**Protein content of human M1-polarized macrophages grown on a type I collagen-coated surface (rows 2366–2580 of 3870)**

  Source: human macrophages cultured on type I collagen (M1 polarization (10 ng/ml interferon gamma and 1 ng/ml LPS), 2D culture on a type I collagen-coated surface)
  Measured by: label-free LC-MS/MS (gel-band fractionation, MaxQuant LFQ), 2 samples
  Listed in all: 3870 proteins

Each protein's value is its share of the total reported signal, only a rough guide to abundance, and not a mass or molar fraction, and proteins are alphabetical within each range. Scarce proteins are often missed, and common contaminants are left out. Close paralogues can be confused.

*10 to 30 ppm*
  ABCA1, Phospholipid-transporting ATPase ABCA1
  ACADSB, Short/branched chain specific acyl-CoA dehydrogenase, mitochondrial
  ACBD5, Acyl-CoA-binding domain-containing protein 5
  ACOX3, Peroxisomal acyl-coenzyme A oxidase 3
  ACSS1, Acetyl-coenzyme A synthetase 2-like, mitochondrial
  ACTR10, Actin-related protein 10
  ADAP2, Arf-GAP with dual PH domain-containing protein 2
  AGA, N(4)-(beta-N-acetylglucosaminyl)-L-asparaginase
  AGPAT3, 1-acyl-sn-glycerol-3-phosphate acyltransferase gamma
  ALCAM, CD166 antigen
  ALDH6A1, Methylmalonate-semialdehyde/malonate-semialdehyde dehydrogenase [acylating], mitochondrial
  ANP32E, Acidic leucine-rich nuclear phosphoprotein 32 family member E
  APOD, Apolipoprotein D
  ARFGAP1, ADP-ribosylation factor GTPase-activating protein 1
  ARFGAP3, ADP-ribosylation factor GTPase-activating protein 3
  ATP5PF, ATP synthase peripheral stalk subunit F6, mitochondrial
  BABAM2, BRISC and BRCA1-A complex member 2
  BTN3A3, Butyrophilin subfamily 3 member A3
  CALU, Calumenin
  CAPRIN1, Caprin-1
  CASP8, Caspase-8
  CCDC6, Coiled-coil domain-containing protein 6
  CCR1, C-C chemokine receptor type 1
  CDC42SE2, CDC42 small effector protein 2
  CDIPT, CDP-diacylglycerol--inositol 3-phosphatidyltransferase
  CEBPB, CCAAT/enhancer-binding protein beta
  CFAP20, Cilia- and flagella-associated protein 20
  CHID1, Chitinase domain-containing protein 1
  CHMP6, Charged multivesicular body protein 6
  CHTOP, Chromatin target of PRMT1 protein
  CLTA, Clathrin light chain A
  COASY, Bifunctional coenzyme A synthase
  COL12A1, Collagen alpha-1(XII) chain
  COL6A1, Collagen alpha-1(VI) chain
  COMMD1, COMM domain-containing protein 1
  COPS7A, COP9 signalosome complex subunit 7a
  COQ5, 2-methoxy-6-polyprenyl-1,4-benzoquinol methylase, mitochondrial
  CPSF1, Cleavage and polyadenylation specificity factor subunit 1
  CPSF7, Cleavage and polyadenylation specificity factor subunit 7
  CYBC1, Cytochrome b-245 chaperone 1
  DARS2, Aspartate--tRNA ligase, mitochondrial
  DDX23, Probable ATP-dependent RNA helicase DDX23
  DENND10/DENND10P1, DENN domain-containing protein 10
  DGAT1, Diacylglycerol O-acyltransferase 1
  DHODH, Dihydroorotate dehydrogenase (quinone), mitochondrial
  DHX16, Pre-mRNA-splicing factor ATP-dependent RNA helicase DHX16
  DHX38, Pre-mRNA-splicing factor ATP-dependent RNA helicase PRP16
  DKFZp781E0833, Uncharacterized protein DKFZp781E0833
  DOK1, Docking protein 1
  DOP1B, Protein DOP1B
  DRG2, Developmentally-regulated GTP-binding protein 2
  ECI2, Enoyl-CoA delta isomerase 2
  EIF2B3, Translation initiation factor eIF2B subunit gamma
  EIF2B4, Translation initiation factor eIF2B subunit delta
  EML2, Echinoderm microtubule-associated protein-like 2
  ERC1, ELKS/Rab6-interacting/CAST family member 1
  ERLEC1, Endoplasmic reticulum lectin 1
  ERLIN1, Erlin-1
  EXOC3, Exocyst complex component 3
  FAM3C, Protein FAM3C
  FAM91A1, Protein FAM91A1
  FAM98B, Protein FAM98B
  FBXO6, F-box only protein 6
  FES, Tyrosine-protein kinase Fes/Fps
  FGD3, FYVE, RhoGEF and PH domain-containing protein 3
  GATAD2A, Transcriptional repressor p66-alpha
  GLMP, Glycosylated lysosomal membrane protein
  GLYR1, Cytokine-like nuclear factor N-PAC
  GMPS, GMP synthase [glutamine-hydrolyzing]
  GPSM3, G-protein-signaling modulator 3
  GRPEL1, GrpE protein homolog 1, mitochondrial
  GSTM1/GSTM4, Glutathione S-transferase Mu 1
  GTF3C1, General transcription factor 3C polypeptide 1
  GUK1, Guanylate kinase
  HECTD1, E3 ubiquitin-protein ligase HECTD1
  HIGD2A, HIG1 domain family member 2A, mitochondrial
  HLA-DMA, HLA class II histocompatibility antigen, DM alpha chain
  HSDL1, Inactive hydroxysteroid dehydrogenase-like protein 1
  HSP90AB4P, Putative heat shock protein HSP 90-beta 4
  IFI44, Interferon-induced protein 44
  IRF5, Interferon regulatory factor 5
  ITGA4, Integrin alpha-4
  LCLAT1, Lysocardiolipin acyltransferase 1
  LRRC25, Leucine-rich repeat-containing protein 25
  LSM1, U6 snRNA-associated Sm-like protein LSm1
  LSM4, U6 snRNA-associated Sm-like protein LSm4
  LUC7L2, Putative RNA-binding protein Luc7-like 2
  LZIC, Protein LZIC
  MAOA, Amine oxidase [flavin-containing] A
  MAPK13, Mitogen-activated protein kinase 13
  MEMO1, Protein MEMO1
  MOB3A, MOB kinase activator 3A
  MRE11, Double-strand break repair protein MRE11
  MRI1, Methylthioribose-1-phosphate isomerase
  MRPL11, Large ribosomal subunit protein uL11m
  MRPL12
  MRPL4, Large ribosomal subunit protein uL4m
  MRPL49, Large ribosomal subunit protein mL49
  MT2A/MT1M/MT1X/…, Metallothionein-2
  MTMR6, Phosphatidylinositol-3,5-bisphosphate 3-phosphatase MTMR6
  MYG1, MYG1 exonuclease
  NAA50, N-alpha-acetyltransferase 50
  NADSYN1, Glutamine-dependent NAD(+) synthetase
  NBEAL2, Neurobeachin-like protein 2
  NDRG3, Protein NDRG3
  NDUFA4, Cytochrome c oxidase subunit NDUFA4
  NDUFB8, NADH dehydrogenase [ubiquinone] 1 beta subcomplex subunit 8, mitochondrial
  NDUFS8, NADH dehydrogenase [ubiquinone] iron-sulfur protein 8, mitochondrial
  NDUFV2, NADH dehydrogenase [ubiquinone] flavoprotein 2, mitochondrial
  NFAM1, NFAT activation molecule 1
  NHP2, H/ACA ribonucleoprotein complex subunit 2
  NIF3L1, NIF3-like protein 1
  NINJ1, Ninjurin-1
  NOP2, 28S rRNA (cytosine(4447)-C(5))-methyltransferase
  NOP58, Nucleolar protein 58
  NTPCR, Cancer-related nucleoside-triphosphatase
  NUFIP2, FMR1-interacting protein NUFIP2
  NUP54, Nucleoporin p54
  ORM1, Alpha-1-acid glycoprotein 1
  PAPSS2, Bifunctional 3'-phosphoadenosine 5'-phosphosulfate synthase 2
  PCM1, Pericentriolar material 1 protein
  PCNP, PEST proteolytic signal-containing nuclear protein
  PDE6D, Retinal rod rhodopsin-sensitive cGMP 3',5'-cyclic phosphodiesterase subunit delta
  PDLIM2, PDZ and LIM domain protein 2
  PFKFB3, 6-phosphofructo-2-kinase/fructose-2,6-bisphosphatase 3
  PHKB, Phosphorylase b kinase regulatory subunit beta
  PMVK, Phosphomevalonate kinase
  PPFIA1, Liprin-alpha-1
  PPIL1, Peptidyl-prolyl cis-trans isomerase-like 1
  PPIP5K2, Inositol hexakisphosphate and diphosphoinositol-pentakisphosphate kinase 2
  PPM1G, Protein phosphatase 1G
  PPP5C, Serine/threonine-protein phosphatase 5
  PRAF2, PRA1 family protein 2
  PRKAA1, 5'-AMP-activated protein kinase catalytic subunit alpha-1
  PRPF31, U4/U6 small nuclear ribonucleoprotein Prp31
  PRPF4, U4/U6 small nuclear ribonucleoprotein Prp4
  PRPF40A, Pre-mRNA-processing factor 40 homolog A
  PRPSAP2, Phosphoribosyl pyrophosphate synthase-associated protein 2
  PSPC1, Paraspeckle component 1
  PTP4A2, Protein tyrosine phosphatase type IVA 2
  PTPMT1, Phosphatidylglycerophosphatase and protein-tyrosine phosphatase 1
  PTPN11, Tyrosine-protein phosphatase non-receptor type 11
  PTRHD1, Putative peptidyl-tRNA hydrolase PTRHD1
  PXN, Paxillin
  RAB11FIP1, Rab11 family-interacting protein 1
  RAB2B, Ras-related protein Rab-2B
  RAB3D, Ras-related protein Rab-3D
  RASAL3, RAS protein activator like-3
  RBX1, E3 ubiquitin-protein ligase RBX1
  RETREG2, Reticulophagy regulator 2
  RGS10, Regulator of G-protein signaling 10
  RIPK2, Receptor-interacting serine/threonine-protein kinase 2
  RNF114, E3 ubiquitin-protein ligase RNF114
  SAMSN1, SAM domain-containing protein SAMSN-1
  SCIMP, SLP adapter and CSK-interacting membrane protein
  SCIN, Scinderin
  SCYL1, N-terminal kinase-like protein
  SEH1L, Nucleoporin SEH1
  SELENOH, Selenoprotein H
  SELENOI, Ethanolaminephosphotransferase 1
  SELENOT, Thioredoxin reductase-like selenoprotein T
  SETD3, Actin-histidine N-methyltransferase
  SLC1A3, Excitatory amino acid transporter 1
  SLC27A3, Long-chain fatty acid transport protein 3
  SLC27A4, Long-chain fatty acid transport protein 4
  SLC35F6, Solute carrier family 35 member F6
  SLC38A7, Sodium-coupled neutral amino acid transporter 7
  SLC7A5, Large neutral amino acids transporter small subunit 1
  SLC9A9, Sodium/hydrogen exchanger 9
  SLTM, SAFB-like transcription modulator
  SMARCA4, SWI/SNF-related matrix-associated actin-dependent regulator of chromatin subfamily A member 4
  SMCR8, Guanine nucleotide exchange protein SMCR8
  SNRPC, U1 small nuclear ribonucleoprotein C
  SRP19, Signal recognition particle 19 kDa protein
  SRSF9, Serine/arginine-rich splicing factor 9
  STAG2, Cohesin subunit SA-2
  STAT5B, Signal transducer and activator of transcription 5B
  STX5, Syntaxin-5
  STX6, Syntaxin-6
  SUMF2, Inactive C-alpha-formylglycine-generating enzyme 2
  TACO1, Translational activator of cytochrome c oxidase 1
  TBC1D9, TBC1 domain family member 9
  TBK1, Serine/threonine-protein kinase TBK1
  TCERG1, Transcription elongation regulator 1
  TDP2, Tyrosyl-DNA phosphodiesterase 2
  TGFB1, Transforming growth factor beta-1 proprotein
  TGFBI, Transforming growth factor-beta-induced protein ig-h3
  TIMMDC1, Complex I assembly factor TIMMDC1, mitochondrial
  TMEM30A, Cell cycle control protein 50A
  TMEM50A, Transmembrane protein 50A
  TNS1, Tensin-1
  TOR4A, Torsin-4A
  TRAPPC2L, Trafficking protein particle complex subunit 2-like protein
  TRIM47, E3 ubiquitin-protein ligase TRIM47
  TRIO, Triple functional domain protein
  TRMT112, Multifunctional methyltransferase subunit TRM112-like protein
  TRRAP, Transformation/transcription domain-associated protein
  TSG101, Tumor susceptibility gene 101 protein
  TUBG1/TUBG2, Tubulin gamma-1 chain
  UBE2L3, Ubiquitin-conjugating enzyme E2 L3
  UBE3C, Ubiquitin-protein ligase E3C
  UBLCP1, Ubiquitin-like domain-containing CTD phosphatase 1
  UBQLN2, Ubiquilin-2
  UBR2, E3 ubiquitin-protein ligase UBR2
  UPF2, Regulator of nonsense transcripts 2
  USP10, Ubiquitin carboxyl-terminal hydrolase 10
  VAPB, Vesicle-associated membrane protein-associated protein B/C
  VPS51, Vacuolar protein sorting-associated protein 51 homolog
  WDR26, WD repeat-containing protein 26
  WDR77, Methylosome protein WDR77
  WDR82, WD repeat-containing protein 82
  WIPF1, WAS/WASL-interacting protein family member 1
  XIRP1, Xin actin-binding repeat-containing protein 1
  XPOT, Exportin-T
  ZBTB8OS, Protein archease